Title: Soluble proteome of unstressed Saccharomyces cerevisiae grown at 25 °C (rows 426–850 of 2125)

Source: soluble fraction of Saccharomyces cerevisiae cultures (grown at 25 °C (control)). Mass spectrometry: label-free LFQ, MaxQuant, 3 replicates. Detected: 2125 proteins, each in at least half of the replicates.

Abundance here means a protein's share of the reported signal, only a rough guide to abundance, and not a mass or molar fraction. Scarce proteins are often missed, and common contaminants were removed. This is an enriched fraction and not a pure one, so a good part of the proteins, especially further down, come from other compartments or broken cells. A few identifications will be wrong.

RPS31/RPL40B/RPL40A/…: 260 ppm, known location: cytoplasm and nucleus; YKL033W-A: 260 ppm; HSP82: 260 ppm, known location: cytoplasm; NPL3: 260 ppm, known location: cytoplasm and nucleus; RPL38: 260 ppm, known location: cytoplasm; SEC26: 260 ppm, known location: cytoplasm and Golgi; PAN1: 250 ppm, known location: cell membrane and endosome membrane; PSE1: 250 ppm, known location: cytoplasm and nucleus; CLC1: 250 ppm, known location: cytoplasmic vesicle membrane and membrane; CUB1: 250 ppm, known location: cytoplasm and nucleus; MIS1: 250 ppm, known location: mitochondrion; RPL6B: 250 ppm, known location: cytoplasm; CCT7: 250 ppm, known location: cytoplasm; GGA2: 250 ppm, known location: Golgi; CCS1: 250 ppm, known location: cytoplasm and mitochondrion; CCT3: 250 ppm, known location: cytoplasm; FSH1: 240 ppm, known location: cytoplasm and nucleus; ARO3: 240 ppm; RPS14B: 240 ppm, known location: cytoplasm and nucleus; PRE4: 240 ppm, known location: cytoplasm and nucleus; SGT2: 240 ppm, known location: cytoplasm; PMA1/PMA2: 240 ppm, known location: cell membrane; RPL19B/RPL19A: 240 ppm, known location: cytoplasm; RPS6B/RPS6A: 240 ppm, known location: cytoplasm and nucleus; NUG1: 240 ppm, known location: nucleus; IKI3: 240 ppm, known location: cytoplasm and nucleus.
GAS1: 240 ppm, known location: cell membrane and secreted; CMD1: 240 ppm, known location: cytoplasm and cytoskeleton; RPT4: 230 ppm; PRS3: 230 ppm, known location: cytoplasm; DBP5: 230 ppm, known location: cytoplasm and nucleus; AIM45: 230 ppm, known location: mitochondrion; PRS5: 230 ppm, known location: cytoplasm; ARX1: 230 ppm, known location: cytoplasm and nucleus; LYS2: 230 ppm; CAP1: 220 ppm, known location: cytoplasm and cytoskeleton; CDC10: 220 ppm, known location: membrane and bud neck; RIB3: 220 ppm, known location: cytoplasm and nucleus; COR1: 220 ppm, known location: mitochondrion; CCT5: 220 ppm, known location: cytoplasm; QNS1: 220 ppm; RPA135: 220 ppm, known location: nucleus and nucleolus; CPR5: 220 ppm, known location: endoplasmic reticulum; TIF11: 220 ppm; RIB4: 220 ppm, known location: mitochondrion; MPP10: 220 ppm, known location: nucleus and nucleolus; CRN1: 220 ppm; ACB1: 220 ppm; DEF1: 220 ppm, known location: cytoplasm and nucleus; GCV2: 220 ppm, known location: mitochondrion; RPL32: 220 ppm, known location: cytoplasm; SUP35: 220 ppm, known location: cytoplasm.
RVS167: 220 ppm, known location: cytoplasm and cytoskeleton; RPL8A: 220 ppm, known location: cytoplasm; EFM5: 210 ppm, known location: cytoplasm; PRS1: 210 ppm, known location: cytoplasm; ALD5: 210 ppm, known location: mitochondrion; GPP2: 210 ppm, known location: cytoplasm and nucleus; SIS1: 210 ppm, known location: cytoplasm and nucleus; POL30: 210 ppm, known location: nucleus; HAM1: 210 ppm, known location: cytoplasm and nucleus; RPN11: 210 ppm; KAP95: 210 ppm, known location: cytoplasm and nucleus; PST2: 200 ppm, known location: secreted; SFM1: 200 ppm, known location: cytoplasm; TUM1: 200 ppm, known location: mitochondrion and cytoplasm; NMA111: 200 ppm, known location: nucleus; GCV3: 200 ppm, known location: mitochondrion; TOM1: 200 ppm, known location: nucleus and nucleolus; SLA1: 190 ppm, known location: nucleus and cell membrane; UBP6: 190 ppm; SSD1: 190 ppm; CDC3: 190 ppm, known location: membrane and bud neck; SER33: 190 ppm; PRO1: 190 ppm, known location: cytoplasm; ABP140: 190 ppm, known location: cytoplasm and cytoskeleton; MMF1: 190 ppm, known location: mitochondrion; RDL1: 190 ppm, known location: mitochondrion.
STO1: 190 ppm, known location: nucleus and cytoplasm; CCT4: 190 ppm, known location: cytoplasm; BFR1: 190 ppm; GRX2: 190 ppm, known location: cytoplasm and mitochondrion; SBA1: 190 ppm; HPT1: 180 ppm, known location: cytoplasm and nucleus; HRI1: 180 ppm, known location: cytoplasm and nucleus; MYO2: 180 ppm, known location: bud neck and bud tip; CRM1: 180 ppm, known location: nucleus and cytoplasm; YOL098C: 180 ppm; MGE1: 180 ppm, known location: mitochondrion; LSG1: 180 ppm, known location: cytoplasm; CUE3: 180 ppm, known location: cytoplasm; BCP1: 180 ppm, known location: cytoplasm and nucleus; NIF3: 180 ppm, known location: mitochondrion; NIT3: 180 ppm; LEU9: 170 ppm, known location: mitochondrion; FET3: 170 ppm, known location: cell membrane; PTC2: 170 ppm, known location: nucleus and cytoplasm; PRP43: 170 ppm, known location: nucleus; HOM3: 170 ppm; RPT2: 170 ppm, known location: cytoplasm and nucleus; SAP155: 170 ppm, known location: cytoplasm; CAP2: 170 ppm, known location: cytoplasm and cytoskeleton; APT1: 170 ppm, known location: cytoplasm and nucleus; MDN1: 170 ppm, known location: nucleus and nucleolus.
PNP1: 170 ppm; ARC15: 170 ppm, known location: cytoplasm and cytoskeleton; FPR2: 170 ppm, known location: endoplasmic reticulum; EIS1: 170 ppm, known location: cytoplasmic granule and cell membrane; POB3: 170 ppm, known location: nucleus and chromosome; ATP5: 170 ppm, known location: mitochondrion; CSE1: 160 ppm, known location: cytoplasm and nucleus; RPN6: 160 ppm; RFA1: 160 ppm, known location: nucleus; HAS1: 160 ppm, known location: nucleus and nucleolus; SHB17: 160 ppm, known location: cytoplasm and nucleus; PAP2: 160 ppm, known location: nucleus; NIP1: 160 ppm, known location: cytoplasm; ACO2: 160 ppm, known location: mitochondrion; BBC1: 160 ppm, known location: cytoplasm and cytoskeleton; TPS3: 160 ppm, known location: cytoplasm; SEC18: 160 ppm, known location: cytoplasm; TIF4631: 160 ppm, known location: cytoplasm and p-body; LYS21: 160 ppm, known location: mitochondrion; SHM1: 160 ppm, known location: mitochondrion; NOG1: 160 ppm, known location: nucleus and nucleolus; YRB1: 160 ppm, known location: cytoplasm and nucleus; PUS7: 150 ppm, known location: nucleus and cytoplasm; UBC1: 150 ppm; SXM1: 150 ppm, known location: cytoplasm and nucleus; TOM70: 150 ppm, known location: mitochondrion.
GLC7: 150 ppm, known location: cytoplasm and nucleus; TUP1: 150 ppm, known location: nucleus; RFA2: 150 ppm, known location: nucleus; MDH3: 150 ppm, known location: peroxisome; LYS12: 150 ppm, known location: mitochondrion; YRA1: 150 ppm, known location: nucleus; RPS24B/RPS24A: 150 ppm, known location: cytoplasm; LAT1: 150 ppm, known location: mitochondrion; YMR027W: 150 ppm; HMF1: 150 ppm, known location: cytoplasm and nucleus; YPK1: 150 ppm, known location: cytoplasm and cell membrane; RPN10: 150 ppm; NSP1: 150 ppm, known location: nucleus and nuclear pore complex; DRS1: 150 ppm, known location: nucleus and nucleolus; TIF6: 140 ppm, known location: cytoplasm and nucleus; EMI2: 140 ppm, known location: cytoplasm; HOG1: 140 ppm, known location: cytoplasm and nucleus; HSP31: 140 ppm, known location: cytoplasm and p-body; GAR1: 140 ppm, known location: nucleus and nucleolus; ERG6: 140 ppm, known location: microsome and mitochondrion; ERG12: 140 ppm, known location: cytoplasm and cytosol; CCT6: 140 ppm, known location: cytoplasm; TUB3: 140 ppm, known location: cytoplasm and cytoskeleton; PRE9: 140 ppm, known location: cytoplasm and nucleus; YBL036C: 140 ppm, known location: cytoplasm and nucleus; PRE7: 140 ppm, known location: cytoplasm and nucleus.
RPT6: 140 ppm, known location: cytoplasm and nucleus; AAH1: 140 ppm, known location: cytoplasm and nucleus; TPS2: 140 ppm, known location: cytoplasm; TDH1: 140 ppm, known location: cytoplasm; ATP16: 140 ppm, known location: mitochondrion; SDS23: 140 ppm, known location: cytoplasm and nucleus; NNT1: 140 ppm, known location: cytoplasm; GLO2: 140 ppm, known location: cytoplasm; NPA3: 140 ppm, known location: cytoplasm; RRP12: 140 ppm, known location: cytoplasm and nucleus; SLA2: 140 ppm, known location: cell membrane and cytoplasm; MRI1: 130 ppm, known location: cytoplasm and nucleus; MTC1: 130 ppm, known location: cytoplasm and cytoplasmic vesicle; PRT1: 130 ppm, known location: cytoplasm; DHH1: 130 ppm, known location: cytoplasm and p-body; YNL208W: 130 ppm, known location: mitochondrion; LYS4: 130 ppm, known location: mitochondrion; DST1: 130 ppm, known location: nucleus; IMD2: 130 ppm, known location: cytoplasm; HEM2: 130 ppm; RPN12: 130 ppm; SOL2: 130 ppm, known location: cytoplasm; LSB1: 130 ppm, known location: cytoplasm and nucleus; SUI1: 130 ppm; UTR4: 130 ppm, known location: cytoplasm and nucleus; SPT5: 130 ppm, known location: nucleus and mitochondrion.
NGR1: 130 ppm; ERB1: 130 ppm, known location: nucleus and nucleolus; HCH1: 130 ppm, known location: cytoplasm and nucleus; ENP1: 130 ppm, known location: cytoplasm and nucleus; BAR1: 130 ppm, known location: secreted; YSA1: 130 ppm; SCW4: 130 ppm, known location: secreted and cell wall; CAJ1: 130 ppm; MTR4: 130 ppm, known location: nucleus; RPS20: 130 ppm, known location: cytoplasm; GRX4: 130 ppm; MTD1: 130 ppm, known location: cytoplasm and nucleus; MAS1: 130 ppm, known location: mitochondrion; PDX1: 120 ppm, known location: mitochondrion; GSY2: 120 ppm, known location: cytoplasm and cytosol; HAP1: 120 ppm, known location: nucleus; HEK2: 120 ppm, known location: cytoplasm and p-body; OXP1: 120 ppm, known location: cytoplasm; ADE8: 120 ppm; FAA4: 120 ppm, known location: lipid droplet; NMD3: 120 ppm, known location: cytoplasm and nucleus; SEC28: 120 ppm, known location: cytoplasm and Golgi; YFR016C: 120 ppm; HEM13: 120 ppm, known location: cytoplasm; AMD1: 120 ppm; SHP1: 120 ppm, known location: nucleus and cytoplasm.
NOP2: 120 ppm, known location: nucleus and nucleolus; HMT1: 120 ppm, known location: nucleus; VMA7: 120 ppm, known location: vacuole; HSP78: 120 ppm, known location: mitochondrion; TSR4: 120 ppm, known location: cytoplasm; SOL1: 120 ppm, known location: cytoplasm and nucleus; PMU1: 120 ppm, known location: cytoplasm and nucleus; DRE2: 120 ppm, known location: cytoplasm and mitochondrion; YJL055W: 120 ppm; RBG1: 120 ppm, known location: cytoplasm; YKR070W: 120 ppm, known location: mitochondrion; ARG4: 120 ppm; YGR130C: 120 ppm; RPC40: 120 ppm, known location: nucleus and nucleolus; SPN1: 120 ppm, known location: nucleus; RET2: 120 ppm, known location: cytoplasm and Golgi; QCR2: 120 ppm, known location: mitochondrion; SNF4: 120 ppm, known location: nucleus and cytoplasm; RPS7B: 110 ppm, known location: cytoplasm and nucleus; FES1: 110 ppm, known location: cytoplasm; TWF1: 110 ppm, known location: cytoplasm and cytoskeleton; PUP2: 110 ppm, known location: cytoplasm and nucleus; MLP1: 110 ppm, known location: nucleus and nuclear pore complex; FAA1: 110 ppm, known location: lipid droplet and cell membrane; ECM16: 110 ppm, known location: nucleus and nucleolus; PTC3: 110 ppm, known location: cytoplasm and nucleus.
APD1: 110 ppm, known location: cytoplasm and nucleus; ETT1: 110 ppm, known location: nucleus; SLY1: 110 ppm, known location: cytoplasm and membrane; SEC17: 110 ppm, known location: membrane; DUS3: 110 ppm, known location: cytoplasm and nucleus; RPA49: 110 ppm, known location: nucleus and nucleolus; APE1: 110 ppm, known location: vacuole; YNL108C: 110 ppm; SFH1: 110 ppm, known location: nucleus; ROT2: 110 ppm, known location: endoplasmic reticulum; FCY1: 110 ppm, known location: cytoplasm and nucleus; SEC7: 110 ppm, known location: cytoplasm and Golgi; RNQ1: 110 ppm, known location: cytoplasm and nucleus; RDI1: 110 ppm, known location: cytoplasm; BCY1: 110 ppm, known location: cytoplasm and nucleus; SFB3: 110 ppm, known location: cytoplasm and Golgi; TDA3: 110 ppm, known location: cytoplasm and late endosome; RPB4: 100 ppm, known location: nucleus and cytoplasm; CWH41: 100 ppm, known location: endoplasmic reticulum; NUM1: 100 ppm, known location: bud tip; TDA10: 100 ppm, known location: cytoplasm and nucleus; TSR1: 100 ppm, known location: cytoplasm and nucleus; YHI9: 100 ppm; YGP1: 100 ppm, known location: secreted; RPS1B: 100 ppm, known location: cytoplasm; SQT1: 100 ppm.
MCM3: 100 ppm, known location: nucleus; PPH22: 100 ppm; ASP1: 100 ppm, known location: cytoplasm; PUT2: 100 ppm, known location: mitochondrion; RAP1: 100 ppm, known location: nucleus and chromosome; YGR054W: 100 ppm; RSP5: 100 ppm, known location: cytoplasm and nucleus; ECM14: 100 ppm, known location: vacuole and secreted; SCL1: 100 ppm, known location: cytoplasm and nucleus; KGD2: 100 ppm, known location: mitochondrion; RIB5: 100 ppm; RVS161: 99 ppm, known location: cytoplasm and cytoskeleton; MET22: 99 ppm, known location: cytoplasm and nucleus; PRE3: 98 ppm, known location: cytoplasm and nucleus; NAT1: 98 ppm, known location: cytoplasm; YAR1: 98 ppm; PET9: 97 ppm, known location: mitochondrion; PUS1: 97 ppm, known location: nucleus; TRX1: 97 ppm, known location: nucleus and cytoplasm; ASF1: 96 ppm, known location: nucleus; KRI1: 96 ppm, known location: nucleus and nucleolus; CHS5: 96 ppm, known location: Golgi; BNA5: 96 ppm, known location: cytoplasm and nucleus; LAP3: 95 ppm, known location: cytoplasm and mitochondrion; SCS2: 95 ppm, known location: endoplasmic reticulum and nucleus; PDC6: 95 ppm, known location: cytoplasm.
PCM1: 95 ppm, known location: cytoplasm and nucleus; SRM1: 95 ppm, known location: nucleus; RPL24A: 94 ppm, known location: cytoplasm; CPR7: 93 ppm; MNP1: 93 ppm, known location: mitochondrion; GRE3: 93 ppm, known location: cytoplasm and nucleus; YLL056C: 92 ppm; UTP4: 92 ppm, known location: nucleus and nucleolus; NAN1: 91 ppm, known location: nucleus and nucleolus; GPM3: 91 ppm; ALT1: 90 ppm, known location: mitochondrion; SDA1: 90 ppm, known location: nucleus and nucleolus; ECM29: 90 ppm, known location: cytoplasm and nucleus; HCA4: 90 ppm, known location: nucleus and nucleolus; YPL225W: 90 ppm, known location: cytoplasm; AIM9: 90 ppm, known location: mitochondrion; GCD1: 90 ppm, known location: cytoplasm and cytosol; YLR413W: 90 ppm, known location: cell membrane; ERG8: 90 ppm, known location: cytoplasm; CBF1: 89 ppm, known location: nucleus and mitochondrion; FKS1: 89 ppm, known location: mitochondrion and cell membrane; HBS1: 89 ppm, known location: cytoplasm; SNQ2: 89 ppm, known location: membrane; RPB3: 88 ppm, known location: nucleus; TPM1: 88 ppm, known location: cytoplasm and cytoskeleton; NUP159: 88 ppm, known location: nucleus and nuclear pore complex.
HHO1: 88 ppm, known location: nucleus and chromosome; DLD2: 88 ppm, known location: mitochondrion; LAP2: 88 ppm, known location: cytoplasm and nucleus; NOT5: 87 ppm, known location: cytoplasm and nucleus; VPH1: 87 ppm, known location: vacuole; TSL1: 87 ppm, known location: cytoplasm; YKR018C: 87 ppm, known location: cytoplasm and nucleus; ALO1: 87 ppm, known location: mitochondrion; GCD6: 86 ppm, known location: cytoplasm and cytosol; YKT6: 86 ppm, known location: cell membrane; BFR2: 86 ppm, known location: nucleus and nucleolus; SEC16: 86 ppm, known location: endoplasmic reticulum; ARC35: 85 ppm, known location: cytoplasm and cytoskeleton; RRP15: 85 ppm, known location: nucleus and nucleolus; EMW1: 85 ppm, known location: cytoplasm and nucleus; TPD3: 84 ppm; EFM4: 84 ppm, known location: cytoplasm; PPT1: 84 ppm, known location: nucleus; CKA2: 84 ppm; SEC8: 84 ppm, known location: cytoplasm and cell membrane; YLR118C: 84 ppm, known location: cytoplasm and nucleus; RPS25A/RPS25B: 84 ppm, known location: cytoplasm; PIN4: 84 ppm, known location: cytoplasm; ALD2: 83 ppm, known location: cytoplasm; TAF6: 83 ppm, known location: nucleus and cytoplasm; MAK21: 83 ppm, known location: nucleus and nucleolus.
RSC8: 83 ppm, known location: nucleus; BMH2: 82 ppm, known location: cytoplasm and nucleus; CDC39: 82 ppm, known location: cytoplasm and nucleus; ELP2: 82 ppm, known location: cytoplasm and nucleus; ISW1: 82 ppm, known location: nucleus; PEX19: 82 ppm, known location: cytoplasm and peroxisome; LHP1: 81 ppm, known location: nucleus; MAM33: 81 ppm, known location: mitochondrion; UTP20: 81 ppm, known location: cytoplasm and nucleus; REB1: 80 ppm, known location: nucleus; NOP7: 80 ppm, known location: nucleus and nucleolus; BNI5: 80 ppm, known location: cytoplasm and bud neck; SNF1: 80 ppm, known location: cytoplasm and nucleus; NOP13: 80 ppm, known location: nucleus and nucleolus; DBP9: 80 ppm, known location: nucleus and nucleolus; NOP12: 80 ppm, known location: nucleus and nucleolus; YUH1: 80 ppm; EUG1: 80 ppm, known location: endoplasmic reticulum; YGR210C: 79 ppm; ENP2: 79 ppm, known location: nucleus and nucleolus; PKH1: 79 ppm; RRS1: 78 ppm, known location: nucleus; CAB4: 78 ppm, known location: cytoplasm and nucleus; HER1: 78 ppm, seen in 2 of 3, known location: cytoplasm; SPB1: 78 ppm, known location: nucleus and nucleolus; MCK1: 77 ppm.
PIM1: 77 ppm, known location: mitochondrion; NPL4: 77 ppm, known location: cytoplasm and perinuclear region; RRP45: 77 ppm, known location: cytoplasm and nucleus; YAP1: 75 ppm, known location: nucleus and cytoplasm; MMS2: 75 ppm; HYR1: 75 ppm, known location: cytoplasm and mitochondrion; UTP10: 75 ppm, known location: nucleus and nucleolus; NMT1: 74 ppm, known location: cytoplasm; YCP4: 74 ppm, known location: cytoplasm and membrane raft; RQC2: 74 ppm, known location: cytoplasm; ARF2: 74 ppm, known location: Golgi; YML079W: 74 ppm; DIS3: 74 ppm, known location: cytoplasm and mitochondrion; SUB1: 74 ppm, known location: nucleus; CAF20: 73 ppm, known location: cytoplasm; CYC8: 73 ppm, known location: nucleus; UBP1: 73 ppm; NBA1: 73 ppm, known location: bud neck and cytoplasm; PRE8: 72 ppm, known location: cytoplasm and nucleus; MRT4: 72 ppm, known location: nucleus and nucleolus; RIA1: 72 ppm, known location: cytoplasm; ARD1: 71 ppm, known location: cytoplasm; TOA2: 71 ppm, seen in 2 of 3, known location: cytoplasm and nucleus; EMP47: 71 ppm, known location: Golgi and endoplasmic reticulum; RPS27B/RPS27A: 71 ppm, known location: cytoplasm; RRP4: 71 ppm, known location: cytoplasm and nucleus.
PAN5: 71 ppm; TY1B-PR1: 70 ppm, known location: cytoplasm and nucleus; RIO2: 70 ppm, known location: cytoplasm and nucleus; VTC3: 70 ppm, known location: vacuole and cytoplasm; TOP2: 70 ppm, known location: nucleus; GSH2: 70 ppm; POR1: 70 ppm, known location: mitochondrion; DCS1: 70 ppm, known location: cytoplasm and perinuclear region; KRE33: 70 ppm, known location: nucleus and nucleolus; ARP2: 70 ppm, known location: cytoplasm and cytoskeleton; SIN3: 69 ppm, known location: nucleus; CWP1: 69 ppm, known location: secreted and cell wall; MXR1: 69 ppm; RRP40: 69 ppm, known location: cytoplasm and nucleus; NOC3: 69 ppm, known location: nucleus and nucleolus; APN1: 69 ppm, known location: nucleus; ENT2: 69 ppm, known location: cytoplasm and membrane; MEF1: 69 ppm, known location: mitochondrion; YMR295C: 68 ppm; SKI2: 68 ppm, known location: cytoplasm; MET7: 68 ppm, known location: mitochondrion and cytoplasm; EMG1: 68 ppm, known location: nucleus and nucleolus; LEO1: 68 ppm, known location: nucleus and nucleoplasm; YML131W: 67 ppm, known location: membrane; ARO7: 67 ppm, known location: cytoplasm; MRD1: 67 ppm, known location: nucleus.
RIB1: 67 ppm; ENT1: 67 ppm, known location: cytoplasm and membrane; EBP2: 66 ppm, known location: nucleus and nucleolus; GSH1: 66 ppm; AKL1: 66 ppm; REX2: 66 ppm, known location: mitochondrion; FMP41: 66 ppm, known location: mitochondrion; RPT3: 66 ppm, known location: cytoplasm and nucleus; GCD2: 66 ppm, known location: cytoplasm and cytosol.